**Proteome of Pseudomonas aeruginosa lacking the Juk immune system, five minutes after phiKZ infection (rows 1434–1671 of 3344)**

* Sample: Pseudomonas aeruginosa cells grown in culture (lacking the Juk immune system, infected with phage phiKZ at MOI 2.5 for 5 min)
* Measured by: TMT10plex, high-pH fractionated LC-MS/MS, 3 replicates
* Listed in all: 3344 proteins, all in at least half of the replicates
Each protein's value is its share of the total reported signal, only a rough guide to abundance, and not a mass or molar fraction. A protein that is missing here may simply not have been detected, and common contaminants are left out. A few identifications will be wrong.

PA5440 (Probable peptidase) [Q9HTC6]: 56 ppm; trpA (Tryptophan synthase alpha chain) [P07344]: 56 ppm; PA0947 (Bac_DnaA domain-containing protein) [Q9I511]: 56 ppm; sseA (Probable 3-mercaptopyruvate sulfurtransferase) [Q9I452]: 56 ppm; PA2406 (Periplasmic protein) [Q9I175]: 55 ppm, detected in 2 of 3; PA3797 (CN hydrolase domain-containing protein) [Q9HXK0]: 55 ppm; rnhB (Ribonuclease HII) [Q9HXY9]: 55 ppm; PA1324 (Carboxypeptidase regulatory-like domain-containing protein) [Q9I420]: 55 ppm; PA3979 (DUF1820 family protein) [Q9HX39]: 55 ppm.
PA4130 (Probable sulfite or nitrite reductase) [Q9HWQ1]: 55 ppm; msrA (Peptide methionine sulfoxide reductase MsrA) [Q9HUF1]: 55 ppm; PA4069 (dTDP-4-dehydrorhamnose reductase) [Q9HWV9]: 55 ppm; PA2289 (TonB-dependent receptor) [Q9I1I6]: 55 ppm; soj (Chromosome partitioning protein Soj) [Q9HT11]: 54 ppm; PA4611 (DUF465 domain-containing protein) [Q9HVH9]: 54 ppm; ubiA (4-hydroxybenzoate octaprenyltransferase) [Q9HTK0]: 54 ppm; pilY2 (Type 4 fimbrial biogenesis protein PilY2) [G3XD55]: 54 ppm; PA1597 (DLH domain-containing protein) [Q9I3C4]: 54 ppm.
lgt (Phosphatidylglycerol--prolipoprotein diacylglyceryl transferase) [Q9I6F2]: 54 ppm; PA0361 (Glutathione hydrolase proenzyme) [Q9I6D3]: 54 ppm; pigA (Heme oxygenase PigA) [G3XCZ8]: 54 ppm; antB (Anthranilate dioxygenase small subunit) [Q9I0W9]: 54 ppm; mexH (Probable Resistance-Nodulation-Cell Division (RND) efflux membrane fusion protein) [Q9HWH5]: 54 ppm; nosZ (Nitrous-oxide reductase) [Q9HYL2]: 54 ppm; PA2826 (Glutathione peroxidase) [Q9I017]: 54 ppm; PA0587 (UPF0229 protein PA0587) [Q9I5V0]: 54 ppm; flgE (Flagellar hook protein FlgE) [Q9I4P9]: 53 ppm.
Q8SCS5 (PHIKZ237): 53 ppm; PA4571 (Probable cytochrome c) [Q9HVL3]: 53 ppm; PA0419 (Ribosomal RNA small subunit methyltransferase E) [Q9I694]: 53 ppm; PA3110 (SPOR domain-containing protein) [Q9HZA9]: 53 ppm; PA4498 (Probable metallopeptidase) [Q9HVS3]: 53 ppm; PA0834 (PlsC domain-containing protein) [Q9I5A6]: 53 ppm; PA0295 (Probable periplasmic polyamine binding protein) [Q9I6J6]: 53 ppm; lpxL (Lipid A biosynthesis lauroyltransferase) [Q9HYZ8]: 53 ppm; PA4889 (Probable oxidoreductase) [Q9HUS4]: 53 ppm.
PA3628 (S-formylglutathione hydrolase) [Q9HY02]: 53 ppm; PA2266 (Probable cytochrome c) [Q9I1K7]: 53 ppm; fruA (Phosphotransferase system transporter fructose-specific IIBC component, FruA) [Q9HY57]: 53 ppm; nalD (NalD) [Q9HY46]: 53 ppm; recN (DNA repair protein RecN) [Q9HV41]: 52 ppm; xcpT (Type II secretion system core protein G) [Q00514]: 52 ppm; PA4582 (PHB domain-containing protein) [Q9HVK2]: 52 ppm; PA4131 (Probable iron-sulfur protein) [Q9HWQ0]: 52 ppm; PA4918 (Isochorismatase domain-containing protein) [Q9HUP5]: 52 ppm.
PA4676 (Carbonic anhydrase) [Q9HVB9]: 52 ppm; nadB (L-aspartate oxidase) [Q51363]: 52 ppm; PA4631 (Epimerase domain-containing protein) [Q9HVG0]: 52 ppm; PA4445 (GTP cyclohydrolase 1 type 2 homolog) [Q9HVX2]: 52 ppm; PA4029 (DedA family protein) [Q9HWZ8]: 52 ppm; wspR (Probable two-component response regulator) [Q9HXT9]: 52 ppm; recG (ATP-dependent DNA helicase RecG) [Q9HTL3]: 51 ppm; waaA (3-deoxy-D-manno-octulosonic acid transferase) [Q9HUH7]: 51 ppm; PA5472 (Amino acid abc transporter substrate-binding paat family protein) [Q9HT98]: 51 ppm.
cobO (Corrinoid adenosyltransferase) [Q9I472]: 51 ppm; PA0946 (DUF2066 domain-containing protein) [Q9I512]: 51 ppm; ribF (Riboflavin biosynthesis protein) [Q9HVM3]: 51 ppm; rnpA (Ribonuclease P protein component) [Q9HT05]: 51 ppm; PA5003 (GNAT family N-acetyltransferase) [Q9HUG2]: 51 ppm; aguB (N-carbamoylputrescine amidohydrolase) [Q9I6J8]: 51 ppm; PA3199 (YrdC-like domain-containing protein) [Q9HZ41]: 51 ppm; tagJ (Type VI secretion system accessory component TagJ) [Q9I746]: 51 ppm; PA3022 (MOSC domain-containing protein) [Q9HZI4]: 51 ppm.
rlmG (Ribosomal RNA large subunit methyltransferase G) [Q9HVH4]: 51 ppm; desT (DesT) [Q9HUS3]: 51 ppm; PA2581 (Lipoprotein) [Q9I0Q5]: 51 ppm; dsbD1 (Thiol:disulfide interchange protein DsbD 1) [Q9HUW5]: 51 ppm; PA4373 (DUF1513 domain-containing protein) [Q9HW29]: 50 ppm; waaC (Lipopolysaccharide heptosyltransferase 1) [Q9HUF5]: 50 ppm; PA4606 (Carbon starvation protein A) [Q9HVI3]: 50 ppm; ccoN1 (Cytochrome-c oxidase) [Q9I3G3]: 50 ppm; Q8SCN1 (PHIKZ281): 50 ppm.
moeB (Molybdopterin biosynthesis MoeB protein) [Q9HVC9]: 50 ppm; PA4992 (Aldo_ket_red domain-containing protein) [Q9HUH3]: 50 ppm; dxr (1-deoxy-D-xylulose 5-phosphate reductoisomerase) [Q9KGU6]: 50 ppm; fleN (Antiactivator FleN) [G3XD64]: 50 ppm; tonB3 (TonB3) [Q9I698]: 50 ppm; PA4558 (Peptidyl-prolyl cis-trans isomerase) [Q9HVM6]: 49 ppm; PA1616 (Phosphohistidine phosphatase SixA) [Q9I3A6]: 49 ppm; PA4583 (3'-phosphate/5'-hydroxy nucleic acid ligase) [Q9HVK1]: 49 ppm; PA0236 (Probable transcriptional regulator) [Q9I6Q2]: 49 ppm.
cyoA (Cytochrome bo(3) ubiquinol oxidase subunit 2) [Q9I427]: 49 ppm; rnhA (Ribonuclease HI) [Q9I2S9]: 49 ppm; PA4320 (DUF4129 domain-containing protein) [Q9HW81]: 49 ppm; PA5309 (Probable oxidoreductase) [Q9HTP5]: 49 ppm; ppc (Phosphoenolpyruvate carboxylase) [Q9HXV3]: 49 ppm; PA0038 (Dodecin flavoprotein) [Q9I794]: 49 ppm; PA2901 (DUF4398 domain-containing protein) [Q9HZU6]: 49 ppm; pstS (Phosphate-binding protein PstS) [G3XDA8]: 49 ppm; lolB (Outer-membrane lipoprotein LolB) [P42812]: 48 ppm.
pdxY (Pyridoxal kinase PdxY) [Q9HT57]: 48 ppm; glpR (Glycerol-3-phosphate regulon repressor) [Q51391]: 48 ppm; PA2529 (PmbA_TldD_C domain-containing protein) [Q9I0V4]: 48 ppm; Q8SDF7 (PHIKZ005): 48 ppm; Q8SD39 (PHIKZ123): 48 ppm; PA3310 (Phosphoethanolamine--lipid A transferase) [Q9HYT4]: 48 ppm; Q8SDD9 (PHIKZ023): 48 ppm; Q8SCY5 (PHIKZ177): 48 ppm; Q8SD51 (PHIKZ111): 48 ppm.
mtlZ (Fructokinase) [Q9I1D4]: 48 ppm; dgt2 (Deoxyguanosinetriphosphate triphosphohydrolase-like protein) [Q9HZG5]: 48 ppm; napA (Periplasmic nitrate reductase) [Q9I4G3]: 48 ppm; sspA (Stringent starvation protein A) [Q9HVY7]: 48 ppm; PA3267 (PlsC domain-containing protein) [Q9HYX4]: 48 ppm; PA0926 (Zf-3CxxC domain-containing protein) [Q9I531]: 48 ppm; cafA (Cytoplasmic axial filament protein) [Q9HVU4]: 47 ppm; PA1521 (Guanine deaminase) [Q9I3J2]: 47 ppm; PA3228 (Probable ATP-binding/permease fusion ABC transporter) [Q9HZ12]: 47 ppm.
PA1752 (2-dehydropantoate 2-reductase) [Q9I2Y5]: 47 ppm; PA0664 (Polymer-forming cytoskeletal protein) [Q9I5Q7]: 47 ppm; PA1288 (Probable outer membrane protein) [Q9I456]: 47 ppm; PA5330 (DUF4124 domain-containing protein) [Q9HTM5]: 47 ppm, detected in 2 of 3; pntAA (Putative NAD(P) transhydrogenase, subunit alpha part 1) [Q14T74]: 47 ppm; mifS (Histidine kinase) [Q9HT61]: 47 ppm; sbp (Sulfate-binding protein) [Q9I6K7]: 47 ppm; gacS (Histidine kinase) [G3XD98]: 47 ppm; PA3566 (ABM domain-containing protein) [Q9HY51]: 46 ppm.
tsi7 (Immune protein Tsi7) [Q9I732]: 46 ppm; PA5508 (Probable glutamine synthetase) [Q9HT65]: 46 ppm; mtnB (Methylthioribulose-1-phosphate dehydratase) [Q9I342]: 46 ppm; hutC (Histidine utilization repressor) [Q9HU78]: 46 ppm; PA1941 (Cytochrome c domain-containing protein) [Q9I2G3]: 46 ppm; desA (Delta-9 fatty acid desaturase, DesA) [Q9I6K4]: 46 ppm; waaP (Lipopolysaccharide core heptose(I) kinase WaaP) [Q9HUF7]: 46 ppm; PA4757 (Uncharacterized membrane protein PA4757) [P38102]: 46 ppm; dusA (tRNA-dihydrouridine(20/20a) synthase) [Q9I048]: 46 ppm.
kynA (Tryptophan 2,3-dioxygenase) [Q9I0Q7]: 46 ppm; lldP (L-lactate permease) [Q9HV38]: 46 ppm; PA3268 (Probable TonB-dependent receptor) [Q9HYX3]: 46 ppm; flgH (Flagellar L-ring protein) [Q9I4P6]: 46 ppm; PA4154 (SH3b domain-containing protein) [Q9HWM7]: 45 ppm; PA0352 (Probable transporter) [Q9I6E1]: 45 ppm, detected in 2 of 3; recD (RecBCD enzyme subunit RecD) [Q9HWB7]: 45 ppm; PA0356 (HDOD domain-containing protein) [Q9I6D7]: 45 ppm; Q8SCR5 (PHIKZ247): 45 ppm.
oprH (PhoP/Q and low Mg2+ inducible outer membrane protein H1) [G3XD11]: 45 ppm; mexD (Efflux pump membrane transporter) [Q9HVI9]: 45 ppm; rlmJ (Ribosomal RNA large subunit methyltransferase J) [Q9HUF0]: 45 ppm; PA3284 (Low-complexity protein) [Q9HYV9]: 45 ppm, detected in 2 of 3; narX (Sensor protein) [G3XD66]: 45 ppm; PA5455 (Glycosyltransferase) [Q9HTB5]: 45 ppm; fha1 (Fha1) [Q9I751]: 45 ppm; PA1137 (Probable oxidoreductase) [Q9I4J8]: 45 ppm; yfiB (Outer-membrane lipoprotein YfiB) [Q9I4L6]: 45 ppm.
PA4699 (TPR_REGION domain-containing protein) [Q9HV97]: 45 ppm; PA2798 (Probable two-component response regulator) [Q9I045]: 45 ppm; nuoH (NADH-quinone oxidoreductase subunit H) [Q9I0J5]: 44 ppm; PA4434 (Probable oxidoreductase) [Q9HVY1]: 44 ppm; PA1746 (Macro domain-containing protein) [Q9I2Z1]: 44 ppm; rhdA (Thiosulfate sulfurtransferase) [Q9HUK9]: 44 ppm; truA (tRNA pseudouridine synthase A) [O87016]: 44 ppm; pqsL (Probable FAD-dependent monooxygenase) [Q9HWJ1]: 44 ppm; gntR (HTH-type transcriptional regulator GntR) [Q9I1F6]: 44 ppm.
PA1591 (DUF599 domain-containing protein) [Q9I3D0]: 44 ppm; PA3084 (DUF2797 domain-containing protein) [Q9HZC4]: 44 ppm; pstA (Phosphate transport system permease protein PstA) [Q9HTJ5]: 44 ppm; thiO (Glycine oxidase) [P33642]: 44 ppm; PA1807 (Probable ATP-binding component of ABC transporter) [Q9I2T7]: 44 ppm; PA4487 (DUF2135 domain-containing protein) [Q9HVT4]: 44 ppm; PA1760 (Probable transcriptional regulator) [Q9I2X9]: 44 ppm; oprB (Porin B) [Q51485]: 44 ppm; PA3733 (Formyl-CoA transferase) [Q9HXQ9]: 44 ppm.
Q8SD09 (PHIKZ153): 44 ppm; alkT (Rubredoxin-NAD(+) reductase) [Q9HTK9]: 44 ppm; Q8SCN7 (PHIKZ275): 43 ppm; tssF1 (Type VI secretion system component TssF1) [Q9I744]: 43 ppm; PA1103 (Probable flagellar assembly protein) [Q9I4N2]: 43 ppm; exoS (Secreted exoenzyme S) [G3XDA1]: 43 ppm; PA0164 (Probable gamma-glutamyltranspeptidase) [Q9I6W8]: 43 ppm; PA1810 (Probable binding protein component of ABC transporter) [Q9I2T4]: 43 ppm; PA3483 (DUF4349 domain-containing protein) [Q9HYC6]: 43 ppm.
htpX (Protease HtpX) [Q9I013]: 43 ppm; PA4604 (CobW C-terminal domain-containing protein) [Q9HVI5]: 43 ppm; nth (Endonuclease III) [Q9HYB4]: 42 ppm; PA3858 (Probable amino acid-binding protein) [Q9HXE8]: 42 ppm; PA1202 (Probable hydrolase) [Q9I4D6]: 42 ppm; gbuA (Guanidinobutyrase) [Q9I3S3]: 42 ppm; cobT (Nicotinate-nucleotide--dimethylbenzimidazole phosphoribosyltransferase) [Q9I465]: 42 ppm; PA3255 (HAD-IB family hydrolase) [Q9HYY5]: 42 ppm; PA2725 (Probable chaperone) [Q9I0B7]: 42 ppm.
Q8SCR9 (PHIKZ243): 42 ppm; PA5346 (HDOD domain-containing protein) [Q9HTL2]: 42 ppm; fliA (RNA polymerase sigma factor FliA) [P29248]: 42 ppm; ladS (Histidine kinase) [Q9HX42]: 42 ppm; exoT (Exoenzyme T) [Q9I788]: 42 ppm; PA0309 (DUF2059 domain-containing protein) [Q9I6I2]: 42 ppm; bdhA (3-hydroxybutyrate dehydrogenase) [Q9I2A6]: 42 ppm; PA5082 (Probable binding protein component of ABC transporter) [Q9HUA1]: 42 ppm; PA0955 (Lipoprotein) [Q9I503]: 42 ppm.
ccpA (Cytochrome c551 peroxidase) [P14532]: 42 ppm; ppnP (Pyrimidine/purine nucleoside phosphorylase) [Q9I3E3]: 41 ppm; PA0578 (Glutamyl-tRNA amidotransferase) [Q9I5V9]: 41 ppm; iscR (IscR) [Q9HXI7]: 41 ppm; Q8SCQ0 (PHIKZ262): 41 ppm; ampDh2 (N-acetylmuramoyl-L-alanine amidase) [Q9HT86]: 41 ppm; PA4793 (DUF4136 domain-containing protein) [Q9HV15]: 41 ppm; tesB (Acyl-CoA thioesterase II) [Q9HX74]: 41 ppm; PA1504 (Probable transcriptional regulator) [Q9I3K8]: 41 ppm.
Q8SCN0 (PHIKZ282): 41 ppm; PA2448 (Amidohydro_3 domain-containing protein) [Q9I134]: 41 ppm; pilV (Type 4 fimbrial biogenesis protein PilV) [G3XD84]: 41 ppm; dgcP (Diguanylate cyclase DgcP) [Q9HT84]: 41 ppm; PA2450 (DUF3828 domain-containing protein) [Q9I132]: 40 ppm; PA5221 (Probable FAD-dependent monooxygenase) [Q9HTW9]: 40 ppm; Q8SD31 (PHIKZ131): 40 ppm; PA2184 (Ferritin-like domain-containing protein) [Q9I1T1]: 40 ppm; fliS (Flagellar secretion chaperone FliSB) [Q9I4N6]: 40 ppm.
L7SZ35 (PHIKZ246.1): 40 ppm, detected in 2 of 3; PA2119 (Alcohol dehydrogenase (Zn-dependent)) [Q9I1Z6]: 40 ppm; PA2402 (Probable non-ribosomal peptide synthetase) [Q9I179]: 40 ppm; PA5364 (Probable two-component response regulator) [Q9HTJ6]: 40 ppm; tolR (Tol-Pal system protein TolR) [P50599]: 40 ppm; Q8SDD1 (PHIKZ031): 40 ppm; liuE (3-hydroxy-3-isohexenylglutaryl-CoA/hydroxy-methylglutaryl-CoA lyase) [Q9I2A0]: 40 ppm; PA2986 (Lipoprotein-releasing system permease protein) [Q9HZL8]: 40 ppm; amgS (Histidine kinase) [Q9HTZ0]: 40 ppm.
rlmH (Ribosomal RNA large subunit methyltransferase H) [Q9HX23]: 40 ppm; PA1830 (SCP2 domain-containing protein) [Q9I2R5]: 40 ppm; gcvT2 (Aminomethyltransferase) [Q9I140]: 40 ppm; PA0832 (Lactamase_B domain-containing protein) [Q9I5A8]: 40 ppm; PA3838 (Probable ATP-binding component of ABC transporter) [Q9HXG6]: 40 ppm; nmoA (Nitronate monooxygenase) [Q9HWH9]: 40 ppm; PA3106 (Uncharacterized oxidoreductase PA3106) [Q51576]: 40 ppm; Q8SDA9 (PHIKZ053): 39 ppm, detected in 2 of 3; PA5412 (Ferredoxin) [Q9HTF2]: 39 ppm.
PA2504 (DUF2185 domain-containing protein) [Q9I0X8]: 39 ppm; PA0446 (CoA transferase) [Q9I672]: 39 ppm; PA1872 (EcsC family protein) [G3XD32]: 39 ppm; PA3415 (Dihydrolipoamide acetyltransferase component of pyruvate dehydrogenase complex) [Q9HYJ0]: 39 ppm; PA4785 (Probable acyl-CoA thiolase) [Q9HV23]: 39 ppm, detected in 2 of 3; Q8SCQ1 (PHIKZ261): 39 ppm; motA (Chemotaxis protein MotA) [Q9HUL1]: 39 ppm; selA (L-seryl-tRNA(Sec) selenium transferase) [Q9HV01]: 39 ppm; moaE (Molybdopterin synthase catalytic subunit) [Q9HX97]: 39 ppm.
trpG (Anthranilate synthase component 2) [P20576]: 39 ppm; PA0558 (Methyltransf_11 domain-containing protein) [Q9I5X8]: 39 ppm; PA2264 (Gluconate 2-dehydrogenase gamma chain) [Q9I1K9]: 39 ppm; Q8SCT1 (PHIKZ231): 39 ppm.